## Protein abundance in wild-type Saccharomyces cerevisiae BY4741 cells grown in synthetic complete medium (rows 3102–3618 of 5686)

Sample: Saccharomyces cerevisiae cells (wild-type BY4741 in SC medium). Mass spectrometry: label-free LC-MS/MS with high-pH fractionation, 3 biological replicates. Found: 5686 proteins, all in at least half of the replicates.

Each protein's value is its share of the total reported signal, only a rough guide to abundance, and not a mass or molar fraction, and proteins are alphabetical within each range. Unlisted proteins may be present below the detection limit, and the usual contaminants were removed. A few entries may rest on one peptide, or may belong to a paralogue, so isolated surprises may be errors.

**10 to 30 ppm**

| gene | description |
| --- | --- |
| ADF1 | Antisense of depressing factor protein 1 |
| AFG3 | Mitochondrial inner membrane m-AAA protease component YTA10 |
| AGA2 | A-agglutinin-binding subunit |
| AGX1 | Alanine--glyoxylate aminotransferase 1 |
| AI1 | Putative COX1/OXI3 intron 1 protein |
| ALG3 | Dol-P-Man:Man(5)GlcNAc(2)-PP-Dol alpha-1,3-mannosyltransferase |
| ALR1 | Magnesium transporter ALR1 |
| ALT2 | Inactive alanine aminotransferase |
| AMS1_2 | Alpha-mannosidase |
| APA2 | Diadenosine 5',5'''-P1,P4-tetraphosphate phosphorylase 2 |
| APM3 | AP-3 complex subunit mu |
| ARE1 | Sterol O-acyltransferase 1 |
| ARP5 | Actin-related protein 5 |
| ARP5_2 | Nuclear actin-protein involved in chromatin remodeling |
| ART10 | Arrestin-related trafficking adapter 10 |
| ATG2_2 | Autophagy-related protein 2 |
| ATG4 | Cysteine protease ATG4 |
| ATG40 | Autophagy-related protein 40 |
| ATG45 | Autophagy receptor ATG45 |
| ATM1 | Iron-sulfur clusters transporter ATM1, mitochondrial |
| ATO3 | Ammonia transport outward protein 3 |
| ATP15 | ATP synthase subunit epsilon, mitochondrial |
| AXL1 | Putative protease AXL1 |
| BAP2 | Leu/Val/Ile amino-acid permease |
| BIK1 | Nuclear fusion protein BIK1 |
| BIM1 | Protein BIM1 |
| BNI5 | Bud neck protein 5 |
| BNS1 | Protein BNS1 |
| BUD27 | Bud site selection protein 27 |
| BUR2 | Protein BUR2 |
| CBP3 | Protein CBP3, mitochondrial |
| CBP4 | Assembly factor CBP4 |
| CCL1 | Cyclin CCL1 |
| CDC1 | Cell division control protein 1 |
| CDC24 | Cell division control protein 24 |
| CDC8 | Thymidylate kinase |
| CEM1 | 3-oxoacyl-[acyl-carrier-protein] synthase homolog |
| CET1 | mRNA-capping enzyme subunit beta |
| CIA1 | Cytosolic iron-sulfur protein assembly protein 1 |
| CLP1 | mRNA cleavage and polyadenylation factor CLP1 |
| CMC1 | COX assembly mitochondrial protein |
| COG2 | Conserved oligomeric Golgi complex subunit 2 |
| COG3 | Conserved oligomeric Golgi complex subunit 3 |
| COG8 | Conserved oligomeric Golgi complex subunit 8 |
| COX19 | Cytochrome c oxidase assembly protein COX19 |
| COX9 | Cytochrome c oxidase subunit 9, mitochondrial |
| CRM2 | Homeostatic regulator of DAG |
| CSC1 | Calcium permeable stress-gated cation channel 1 |
| CTK1 | CTD kinase subunit alpha |
| CTT1 | Catalase T |
| CUZ1 | CDC48-associated ubiquitin-like/zinc finger protein 1 |
| CWC25 | Pre-mRNA-splicing factor CWC25 |
| CWP1 | Cell wall protein CWP1 |
| DEG1 | tRNA pseudouridine(38/39) synthase |
| DMA2 | E3 ubiquitin-protein ligase DMA2 |
| DRS1 | ATP-dependent RNA helicase DRS1 |
| ECT1 | Ethanolamine-phosphate cytidylyltransferase |
| ELP6 | Elongator complex protein 6 |
| EMC5 | ER membrane protein complex subunit 5 |
| ENB1 | Siderophore iron transporter ENB1 |
| ENT4 | Epsin-4 |
| ENV10 | SRP-independent targeting protein 2 |
| EPL1 | Enhancer of polycomb-like protein 1 |
| ERG29 | Ergosterol biosynthesis protein 29 |
| ERV2 | FAD-linked sulfhydryl oxidase ERV2 |
| ESC1 | Silent chromatin protein ESC1 |
| ESF1 | Pre-rRNA-processing protein ESF1 |
| EXO84 | Exocyst complex component EXO84 |
| FAU1 | 5-formyltetrahydrofolate cyclo-ligase |
| FDC1 | Ferulic acid decarboxylase 1 |
| FMP16 | Protein FMP16, mitochondrial |
| FMP46 | Putative redox protein FMP46, mitochondrial |
| FTR1 | Plasma membrane iron permease |
| FUB1 | Silencing boundary-establishment protein FUB1 |
| FUN26 | Nucleoside transporter FUN26 |
| FYV10 | GID complex subunit 9 |
| GDB1 | Glycogen debranching enzyme |
| GEM1 | Mitochondrial Rho GTPase 1 |
| GIM4_2 | Cochaperone prefoldin complex subunit |
| GPA2 | Guanine nucleotide-binding protein alpha-2 subunit |
| GPI11 | Glycosylphosphatidylinositol anchor biosynthesis protein 11 |
| GRS66_001529 | YJL225C-like protein |
| GRS66_006643 | Vesicle-mediated ER to Golgi transport protein |
| GRS66_007635 | cysteine synthase |
| GSC2 | 1,3-beta-glucan synthase component GSC2 |
| GSH1_2 | Glutamate--cysteine ligase |
| GTT3 | Glutathione transferase 3 |
| HEF3 | Elongation factor 3B |
| HIS2 | Histidinol-phosphatase |
| HIT1 | Protein HIT1 |
| HOL1 | Protein HOL1 |
| HOS3 | Histone deacetylase HOS3 |
| HPR1_2 | Hyperrecombination-protein |
| HRT1 | RING-box protein HRT1 |
| HST1 | NAD-dependent protein deacetylase HST1 |
| HXT4 | Low-affinity glucose transporter HXT4 |
| ICP55_2 | Aminopeptidase |
| IES1 | Ino eighty subunit 1 |
| IKI1 | Elongator complex protein 5 |
| IML1 | Vacuolar membrane-associated protein IML1 |
| INM1 | Inositol monophosphatase 1 |
| IPI1 | Pre-rRNA-processing protein IPI1 |
| IRA2_3 | Ras GTPase activating protein ira2 |
| IRC15 | Increased recombination centers protein 15 |
| IRC25 | Proteasome chaperone 3 |
| IST1 | Vacuolar protein sorting-associated protein IST1 |
| K7_BPT1b | K7_Bpt1bp |
| KAR3_2 | Kinesin-like protein |
| KEI1 | Inositol phosphorylceramide synthase regulatory subunit KEI1 |
| KIC1 | Serine/threonine-protein kinase KIC1 |
| KIN1_2 | non-specific serine/threonine protein kinase |
| LCB3 | Dihydrosphingosine 1-phosphate phosphatase LCB3 |
| LIP5_2 | Lipoyl synthase, mitochondrial |
| LRP1 | Exosome complex protein LRP1 |
| MAK11 | Protein MAK11 |
| MAK5 | ATP-dependent RNA helicase MAK5 |
| MAL12 | Alpha-glucosidase MAL12 |
| MAM3 | Protein MAM3 |
| MCP2 | ABC1 family protein MCP2 |
| MDM30 | Mitochondrial distribution and morphology protein 30 |
| MDS3 | Negative regulator of sporulation MDS3 |
| MED1_2 | Mediator of RNA polymerase II transcription subunit 1 |
| MGM1_2 | dynamin GTPase |
| MGR2 | Protein MGR2 |
| MIX23 | Mitochondrial intermembrane space cysteine motif-containing protein MIX23 |
| MLP2 | Protein MLP2 |
| MMM1 | Maintenance of mitochondrial morphology protein 1 |
| MPC3 | Mitochondrial pyruvate carrier 3 |
| MPD1 | Protein disulfide-isomerase MPD1 |
| MRPL1 | Large ribosomal subunit protein uL1m |
| MRPL11 | Large ribosomal subunit protein uL10m |
| MRPL20 | Large ribosomal subunit protein mL58 |
| MRPL22 | Large ribosomal subunit protein uL22m |
| MRPL23 | Large ribosomal subunit protein uL13m |
| MRPL31 | Large ribosomal subunit protein mL60 |
| MRPL35 | Large ribosomal subunit protein mL38 |
| MRPL40 | Large ribosomal subunit protein uL24m |
| MRPL49 | Large ribosomal subunit protein bL21m |
| MRPL8 | Large ribosomal subunit protein bL17m |
| MRPS18 | Small ribosomal subunit protein uS11m |
| MRPS28 | Small ribosomal subunit protein uS15m |
| MRPS9 | Small ribosomal subunit protein uS9m |
| MSH6_2 | DNA mismatch repair protein |
| MSI1 | Histone-binding protein MSI1 |
| MTR2 | mRNA transport regulator MTR2 |
| MTR3 | Exosome complex component MTR3 |
| NEO1 | Phospholipid-transporting ATPase NEO1 |
| NGL2 | RNA exonuclease NGL2 |
| NGR1 | Negative growth regulatory protein NGR1 |
| NMD4 | Nonsense-mediated decay protein 4 |
| NOP7 | Pescadillo homolog |
| NOP8 | 60S ribosome subunit biogenesis protein NOP8 |
| NPP1 | Ectonucleotide pyrophosphatase/phosphodiesterase 1 |
| NPR1 | Nitrogen permease reactivator protein |
| NQM1 | Transaldolase NQM1 |
| NRP1 | Putative RNA-binding protein involved in heterochromatin assembly |
| NTE1 | Lysophospholipase NTE1 |
| NUP53 | Nucleoporin NUP53 |
| OCH1_2 | Membrane-bound alpha-1,6-mannosyltransferase Initiation-specific |
| OMS1 | Methyltransferase OMS1, mitochondrial |
| OSH2 | Oxysterol-binding protein homolog 2 |
| OTU2 | OTU domain-containing protein 2 |
| PAI3 | Protease A inhibitor 3 |
| PAL1 | Protein PAL1 |
| PBN1 | Protein PBN1 |
| PBY1 | Probable tubulin--tyrosine ligase PBY1 |
| PCL8 | PHO85 cyclin-8 |
| PCT1_1 | choline-phosphate cytidylyltransferase |
| PDR17_2 | SEC14 homolog 3 |
| PEP8 | Carboxypeptidase Y-deficient protein 8 |
| PET100 | Protein PET100, mitochondrial |
| PEX13 | Peroxisomal membrane protein PEX13 |
| PEX22 | Peroxisome assembly protein 22 |
| PIC2 | Mitochondrial phosphate carrier protein 2 |
| POL32 | DNA polymerase delta subunit 3 |
| POP6 | Ribonucleases P/MRP protein subunit POP6 |
| PSK1 | Serine/threonine-protein kinase PSK1 |
| PSK2 | Serine/threonine-protein kinase PSK2 |
| PSP1 | Protein PSP1 |
| PTC1 | Protein phosphatase 2C homolog 1 |
| PUS9 | tRNA pseudouridine(32) synthase, mitochondrial |
| QCR9 | Cytochrome b-c1 complex subunit 9, mitochondrial |
| RAD17 | DNA damage checkpoint control protein RAD17 |
| RAD6 | Ubiquitin-conjugating enzyme E2 2 |
| RCF1 | Respiratory supercomplex factor 1, mitochondrial |
| RDH54_2 | DNA repair and recombination protein RDH54 |
| REG1 | Resistance to glucose repression protein 1 |
| REP2 | Partitioning protein REP2 |
| RIB2 | Bifunctional protein RIB2 |
| RIC1 | Guanine nucleotide exchange factor subunit RIC1 |
| RIM101 | pH-response transcription factor pacC/RIM101 |
| RNA15 | mRNA 3'-end-processing protein RNA15 |
| RNT1 | Ribonuclease 3 |
| ROM2 | RHO1 GDP-GTP exchange protein 2 |
| RPB3 | DNA-directed RNA polymerase II subunit RPB3 |
| RPC17 | DNA-directed RNA polymerase III subunit RPC9 |
| RPC25 | DNA-directed RNA polymerase III subunit RPC8 |
| RPC37 | DNA-directed RNA polymerase III subunit RPC5 |
| RPC37_2 | DNA-directed RNA polymerase III subunit C37 |
| RPL15B | Large ribosomal subunit protein eL15B |
| RPO41 | DNA-directed RNA polymerase, mitochondrial |
| RPP1 | Ribonuclease P/MRP protein subunit RPP1 |
| RQC1 | Ribosome quality control complex subunit 1 |
| RRD2 | Serine/threonine-protein phosphatase 2A activator 2 |
| RRF1 | Ribosome-recycling factor, mitochondrial |
| RRP1 | Ribosomal RNA-processing protein 1 |
| RRP15 | Ribosomal RNA-processing protein 15 |
| RRP43 | Exosome complex component RRP43 |
| RRP46 | Exosome complex component RRP46 |
| RRP7 | Ribosomal RNA-processing protein 7 |
| RRT2 | Diphthine methyltransferase |
| RSC4_2 | Chromatin structure-remodeling complex subunit rsc4 |
| RSC58_2 | Chromatin structure-remodeling complex protein rsc58 |
| RSM24 | Small ribosomal subunit protein mS35 |
| RSM28 | Small ribosomal subunit protein mS46 |
| RSM7 | Small ribosomal subunit protein uS7m |
| RTS2 | Zinc finger protein RTS2 |
| RXT3 | Transcriptional regulatory protein RXT3 |
| SCRG_00569 | Uncharacterized protein |
| SCY_0799 | Mitochondrial glycine transporter |
| SEA4 | SEH-associated protein 4 |
| SEC39 | Secretory subuint |
| SEC3_1 | GTP-Rho binding exocyst subunit |
| SEC3_2 | GTP-Rho binding exocyst subunit |
| SEC9 | Protein transport protein SEC9 |
| SED5 | Integral membrane protein SED5 |
| SFB2 | SED5-binding protein 2 |
| SIT1 | Siderophore iron transporter 1 |
| SKG1 | Suppressor of lethality of KEX2 GAS1 double null mutant protein 1 |
| SLH1 | RQC trigger complex helicase SLH1 |
| SLX9 | Ribosome biogenesis protein SLX9 |
| SMC4 | Structural maintenance of chromosomes protein 4 |
| SML1 | Ribonucleotide reductase inhibitor protein SML1 |
| SNA3 | Protein SNA3 |
| SNQ2 | Protein SNQ2 |
| SNU56 | 56 kDa U1 small nuclear ribonucleoprotein component |
| SOK1 | Protein SOK1 |
| SOL4 | 6-phosphogluconolactonase 4 |
| SPB4 | ATP-dependent rRNA helicase SPB4 |
| SPC19 | DASH complex subunit SPC19 |
| SPG1 | Stationary phase gene 1 protein |
| SRB5 | Mediator of RNA polymerase II transcription subunit 18 |
| SSK2 | MAP kinase kinase kinase SSK2 |
| SSL2_2 | DNA 3'-5' helicase |
| STE18 | Guanine nucleotide-binding protein subunit gamma |
| STT4_2 | 1-phosphatidylinositol 4-kinase |
| SUS1 | SAGA complex subunit SUS1 |
| SWC3 | SWR1-complex protein 3 |
| SWD2 | COMPASS component SWD2 |
| SWI1 | SWI/SNF chromatin-remodeling complex subunit SWI1 |
| TAD1 | tRNA-specific adenosine deaminase 1 |
| TAH1 | TPR repeat-containing protein associated with Hsp90 |
| TAH11 | Cell division cycle protein CDT1 |
| TAZ1 | Tafazzin |
| TBF1 | Protein TBF1 |
| TCO89 | Target of rapamycin complex 1 subunit TCO89 |
| TFB2_2 | RNA polymerase II transcription factor B subunit 2 |
| THI20 | Hydroxymethylpyrimidine/phosphomethylpyrimidine kinase THI20 |
| TIM12 | Mitochondrial import inner membrane translocase subunit TIM12 |
| TIM18 | Mitochondrial import inner membrane translocase subunit TIM18 |
| TIM8 | Mitochondrial import inner membrane translocase subunit TIM8 |
| TMA64_2 | Translation machinery-associated protein 64 |
| TOA2 | Transcription initiation factor IIA subunit 2 |
| TOM1_2 | HECT-type E3 ubiquitin transferase |
| TOP3 | DNA topoisomerase 3 |
| TPK3 | cAMP-dependent protein kinase type 3 |
| TRM10 | tRNA (guanine(9)-N1)-methyltransferase |
| TRM9 | tRNA (carboxymethyluridine(34)-5-O)-methyltransferase |
| TRS23 | Trafficking protein particle complex subunit 23 |
| TSR1 | Ribosome biogenesis protein TSR1 |
| TY1B | Transposon TyH3 Gag-Pol polyprotein |
| UBR1 | E3 ubiquitin-protein ligase UBR1 |
| UBX7 | UBX domain-containing protein 7 |
| UGA2_2 | Succinate-semialdehyde dehydrogenase |
| ULS1 | ATP-dependent helicase ULS1 |
| URK1 | Uridine kinase |
| UTP23 | rRNA-processing protein UTP23 |
| VIN7_10316 | Ribosome biogenesis protein NOP53 |
| VIN7_2610 | Structural maintenance of chromosomes protein |
| VIN7_5096 | glycine--tRNA ligase |
| VIN7_5505 | DNA replication licensing factor MCM2 |
| VIN7_5576 | Ubiquitin carboxyl-terminal hydrolase |
| VIN7_5814 | Mgr1p |
| VIN7_6222 | Ribosomal protein |
| VIN7_6603 | Afg1p |
| VIN7_6648 | Mnn1p |
| VIN7_6670 | Yat2p |
| VIN7_6954 | Decapping nuclease |
| VIN7_7107 | Heat shock transcription factor |
| VIN7_7413 | glucan 1,3-beta-glucosidase |
| VIN7_7629 | ATP-dependent RNA helicase DBP8 |
| VIN7_8233 | Exportin-T |
| VIN7_8244 | 2-(3-amino-3-carboxypropyl)histidine synthase subunit 2 |
| VIN7_8343 | Lhs1p |
| VIN7_8624 | Bos1p |
| VMS1 | tRNA endonuclease VMS1 |
| VNX1 | Low affinity vacuolar monovalent cation/H(+) antiporter |
| VPS16 | Vacuolar protein sorting-associated protein 16 |
| VPS27 | Vacuolar protein sorting-associated protein 27 |
| VPS35 | Vacuolar protein sorting-associated protein 35 |
| VPS64 | Vacuolar protein sorting-associated protein 64 |
| VPS71 | Vacuolar protein sorting-associated protein 71 |
| VRP1 | Verprolin |
| YBL029C-A | UPF0768 protein YBL029C-A |
| YBR220C | Uncharacterized membrane protein YBR220C |
| YBR238C | RNA-binding protein RMD9-like, mitochondrial |
| YDC1 | Alkaline ceramidase YDC1 |
| YDR061W | Uncharacterized ABC transporter ATP-binding protein YDR061W |
| YGR130C | Uncharacterized protein YGR130C |
| YHR112C | Uncharacterized trans-sulfuration enzyme YHR112C |
| YKL069W | Free methionine-R-sulfoxide reductase |
| YLR108C | BTB/POZ domain-containing protein YLR108C |
| YLR126C | Putative glutamine amidotransferase YLR126C |
| YML018C | Uncharacterized vacuolar membrane protein YML018C |
| YML079W | Uncharacterized protein YML079W |
| YML082W | Putative cystathionine gamma-synthase YML082W |
| YML108W | Uncharacterized protein YML108W |
| YMR087W | Probable ADP-ribose 1''-phosphate phosphatase YML087W |
| YMR090W | UPF0659 protein YMR090W |
| YMR155W | Uncharacterized membrane protein YMR155W |
| YMR253C | Uncharacterized membrane protein YMR253C |
| YND1 | Golgi apyrase |
| YNR040W | Uncharacterized protein YNR040W |
| YOR289W | Uncharacterized protein YOR289W |
| YPL067C | Uncharacterized protein YPL067C |
| YSP2 | Membrane-anchored lipid-binding protein YSP2 |

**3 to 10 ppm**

| gene | name |
| --- | --- |
| AAT1 | Aspartate aminotransferase, mitochondrial |
| ADI1 | Acireductone dioxygenase |
| AIM10 | Probable proline--tRNA ligase, mitochondrial |
| AIM27 | ER membrane protein complex subunit 3 |
| ALK1 | Serine/threonine-protein kinase Haspin homolog ALK1 |
| ALY2 | Arrestin-related trafficking adapter 3 |
| ANR2 | Uncharacterized protein ANR2 |
| ANT1 | Peroxisomal adenine nucleotide transporter 1 |
| APC2 | Anaphase-promoting complex subunit 2 |
| ARA2 | D-arabinose 1-dehydrogenase |
| ARL3_2 | ADP-ribosylation factor protein 3 |
| ASG1_1 | Asparaginase |
| BCK1 | Serine/threonine-protein kinase BCK1/SLK1/SSP31 |
| BEM3 | GTPase-activating protein BEM3 |
| BEM4 | GTPase-GDP dissociation stimulator BEM4 |
| BET2 | Geranylgeranyl transferase type-2 subunit beta |
| BSP1 | F-actin capping regulator BSP1 |
| CBP6 | Cytochrome B pre-mRNA-processing protein 6 |
| CDC43 | Geranylgeranyl transferase type-1 subunit beta |
| CDC50 | Phospholipid-transporting ATPase accessory subunit CDC50 |
| CENPK1137D_4985 | tRNA-splicing endonuclease subunit Sen34 |
| CHS1 | Chitin synthase 1 |
| CLA4 | Serine/threonine-protein kinase CLA4 |
| COQ11 | MIOREX complex component 2 |
| CPR4 | Peptidyl-prolyl cis-trans isomerase CPR4 |
| CSN12 | Cop9 signalosome complex subunit 12 |
| CST6 | ATF/CREB activator 2 |
| CUP1-1 | Copper metallothionein 1-1 |
| CYB2_3 | L-lactate dehydrogenase (cytochrome) |
| DAT1 | Oligo(A)/oligo(T)-binding protein |
| DFR1 | Dihydrofolate reductase |
| DSL1 | Protein transport protein DSL1 |
| DYN2 | Dynein light chain 1, cytoplasmic |
| EC1118_1H13_0617g | EC1118_1H13_0617p |
| ELF1 | Transcription elongation factor 1 |
| FAA3 | Long-chain-fatty-acid--CoA ligase 3 |
| FKH1_2 | Fork head 1 |
| FMP32 | Protein FMP32, mitochondrial |
| FUI1 | Uridine permease |
| FYV7 | rRNA-processing protein FYV7 |
| GLG2 | Glycogenin-2 |
| GND2 | 6-phosphogluconate dehydrogenase, decarboxylating 2 |
| GPI10 | GPI mannosyltransferase 3 |
| HAT1 | Histone acetyltransferase type B catalytic subunit |
| HDA3 | HDA1 complex subunit 3 |
| HGH1 | Protein HGH1 |
| HIR3_1 | Histone transcription regulator 3 |
| HRQ1 | ATP-dependent helicase HRQ1 |
| HSE1 | Class E vacuolar protein-sorting machinery protein HSE1 |
| HSP30 | 30 kDa heat shock protein |
| HSP42_2 | Heat shock protein hsp42 |
| ICP55 | Intermediate cleaving peptidase 55 |
| IMO32 | Probable alcohol acetyltransferase |
| INA17 | Inner membrane assembly complex subunit 17 |
| INM2 | Inositol monophosphatase 2 |
| INO80 | Chromatin-remodeling ATPase INO80 |
| INP52 | phosphoinositide 5-phosphatase |
| JAC1 | J-type co-chaperone JAC1, mitochondrial |
| JIP4 | Uncharacterized protein JIP4 |
| K7_VPS33 | K7_Vps33p |
| KSS1 | Mitogen-activated protein kinase KSS1 |
| L0CV75 | alcohol dehydrogenase |
| LAM6 | Membrane-anchored lipid-binding protein LAM6 |
| LCB4_2 | sphingosine kinase |
| LCL2 | Long chronological lifespan protein 2 |
| LOS1 | Exportin-T |
| LSM3 | LSM complex subunit LSM3 |
| LSM8 | LSM2-LSM8 complex subunit LSM8 |
| MCM10 | Minichromosome maintenance protein 10 |
| MCM2 | DNA replication licensing factor MCM2 |
| MET4 | Transcriptional activator of sulfur metabolism MET4 |
| MGM1 | Dynamin-like GTPase MGM1, mitochondrial |
| MGR3 | Mitochondrial inner membrane i-AAA protease supercomplex subunit MGR3 |
| MHO1 | MEMO1 family protein MHO1 |
| MIC27 | MICOS complex subunit MIC27 |
| MNT3 | Alpha-1,3-mannosyltransferase MNT3 |
| MOB1 | DBF2 kinase activator protein MOB1 |
| MPC2 | Mitochondrial pyruvate carrier 2 |
| MPP6 | M-phase phosphoprotein 6 homolog |
| MRM1 | rRNA methyltransferase 1, mitochondrial |
| MRP49 | Large ribosomal subunit protein mL61 |
| MRPL10 | Large ribosomal subunit protein uL15m |
| MRPL33 | Large ribosomal subunit protein uL30m |
| MRPL36 | Large ribosomal subunit protein bL31m |
| MRPL44 | Large ribosomal subunit protein mL53 |
| MST1 | Threonine--tRNA ligase, mitochondrial |
| NCR1 | NPC intracellular sterol transporter 1-related protein 1 |
| NET1 | Nucleolar protein NET1 |
| NMA2 | Nicotinamide/nicotinic acid mononucleotide adenylyltransferase 2 |
| NNF2 | Protein NNF2 |
| NOT3_2 | CCR4-NOT core subunit |
| NRK1_2 | Ribosylnicotinamide kinase |
| NTC20 | Pre-mRNA-splicing factor NTC20 |
| NUD1 | Protein NUD1 |
| ORC5 | Origin recognition complex subunit 5 |
| ORM2 | Protein ORM2 |
| PBP2 | PAB1-binding protein 2 |
| PDE1 | 3',5'-cyclic-nucleotide phosphodiesterase 1 |
| PER1 | Protein PER1 |
| PET122 | Protein PET122, mitochondrial |
| PHO81 | Phosphate system positive regulatory protein PHO81 |
| PIN2 | [PSI+] induction protein 2 |
| PKH3 | Serine/threonine-protein kinase PKH3 |
| PMD1 | Negative regulator of sporulation PMD1 |
| PPZ2 | Serine/threonine-protein phosphatase PP-Z2 |
| PRP8 | Pre-mRNA-splicing factor 8 |
| PSY2 | Serine/threonine-protein phosphatase 4 regulatory subunit 3 |
| Q87025 | RNA-directed RNA polymerase |
| RCM1 | 25S rRNA (cytosine(2278)-C(5))-methyltransferase |
| RER2 | Dehydrodolichyl diphosphate synthase complex subunit RER2 |
| RFT1 | Man(5)GlcNAc(2)-PP-dolichol translocation protein RFT1 |
| RGR1 | Mediator of RNA polymerase II transcription subunit 14 |
| RIB7 | 2,5-diamino-6-ribosylamino-4(3H)-pyrimidinone 5'-phosphate reductase |
| RIX1 | Pre-rRNA-processing protein RIX1 |
| RKM3 | Ribosomal lysine N-methyltransferase 3 |
| RSM26_1 | 37S ribosomal protein S26 |
| RTN2_2 | Reticulon-like protein |
| SAM50 | Sorting assembly machinery 50 kDa subunit |
| SCY_4679 | Uncharacterized vacuolar membrane protein SCY_4679 |
| SGF29 | SAGA complex subunit SGF29 |
| SHY1 | Cytochrome oxidase assembly protein SHY1 |
| SLS1 | Sigma-like sequence protein 1, mitochondrial |
| SMM1 | tRNA-dihydrouridine(20) synthase [NAD(P)+] |
| SRB6 | Mediator of RNA polymerase II transcription subunit 22 |
| SRB7 | Mediator of RNA polymerase II transcription subunit 21 |
| SSQ1 | Iron-sulfur cluster biogenesis chaperone, mitochondrial |
| SSQ1_2 | Iron-sulfur cluster biogenesis chaperone, mitochondrial |
| STE12 | Protein STE12 |
| STP3 | Zinc finger protein STP3 |
| SUA5 | Threonylcarbamoyl-AMP synthase |
| TAH18 | NADPH-dependent diflavin oxidoreductase 1 |
| TAP42 | Type 2A phosphatase-associated protein 42 |
| TFB6 | General transcription and DNA repair factor IIH subunit TFB6 |
| TGL2 | Triacylglycerol lipase 2 |
| THI80 | Thiamine pyrophosphokinase |
| TIM54 | Mitochondrial import inner membrane translocase subunit TIM54 |
| TLG1 | t-SNARE affecting a late Golgi compartment protein 1 |
| TOD6 | Transcriptional regulatory protein TOD6 |
| TPO4 | Polyamine transporter 4 |
| TSA2 | Peroxiredoxin TSA2 |
| TSC3 | Serine palmitoyltransferase-regulating protein TSC3 |
| URH1 | Uridine nucleosidase |
| VAM7 | Vacuolar morphogenesis protein 7 |
| VHS2 | Protein VHS2 |
| VID22_1 | Vacuolar import and degradation protein |
| VIN7_0003 | Bdh2p |
| VIN7_10136 | Gnt1p |
| VIN7_10283 | Rtt10p |
| VIN7_1359 | Vtc1p |
| VIN7_5780 | Dug2p |
| VIN7_6323 | Cytochrome c oxidase assembly protein COX20, mitochondrial |
| VIN7_6471 | Sxm1p |
| VIN7_6839 | Swp82p |
| VIN7_7472 | YHR003C-like protein |
| VIN7_7652 | Nvj1p |
| VIN7_7743 | Ice2p |
| VIN7_8005 | Mhp1p |
| VIN7_8888 | Bdf1p |
| VIN7_9476 | Vid27p |
| VLD1 | Vacuole localized DSC protein 1 |
| VPH2 | Vacuolar ATPase assembly integral membrane protein VPH2 |
| VPS17 | Vacuolar protein sorting-associated protein 17 |
| VPS25 | Vacuolar protein-sorting-associated protein 25 |
| VPS52 | Vacuolar protein sorting-associated protein 52 |
| VPS60 | Vacuolar protein-sorting-associated protein 60 |
| VRG4 | GDP-mannose transporter 1 |
| WHI2 | Growth regulation protein |
| WHI2_2 | Growth regulation protein whi2 |
| YAK1 | Dual specificity protein kinase YAK1 |
| YAP1 | AP-1-like transcription factor YAP1 |
| YBR241C | Probable metabolite transport protein YBR241C |
| YDR391C | Uncharacterized protein YDR391C |
| YGL140C | Uncharacterized membrane protein YGL140C |
| YGL159W | Uncharacterized protein YGL159W |
| YHR127W | Uncharacterized protein YHR127W |
| YHR138C | Uncharacterized protein YHR138C |
| YIA6 | Mitochondrial nicotinamide adenine dinucleotide transporter 1 |
| YJL070C | Inactive deaminase YJL070C |
| YJR098C | Uncharacterized protein YJR098C |
| YJR149W | Putative nitronate monooxygenase |
| YKL133C | Protein MRG3-like |
| YMR122W-A | Uncharacterized endoplasmic reticulum membrane protein YMR122W-A |
| YMR160W | Uncharacterized protein YMR160W |
| YMR209C | Uncharacterized protein YMR209C |
| YOL107W | Transmembrane protein 115 homolog |
| YOR020W-A | Uncharacterized protein YOR020W-A |
| YPI1 | Type 1 phosphatases regulator YPI1 |
| YPL108W | Uncharacterized protein YPL108W |
| YPL247C | WD repeat-containing protein YPL247C |
| YPR098C | Uncharacterized mitochondrial outer membrane protein YPR098C |
| YPR147C | Lipid droplet-associated triacylglycerol lipase |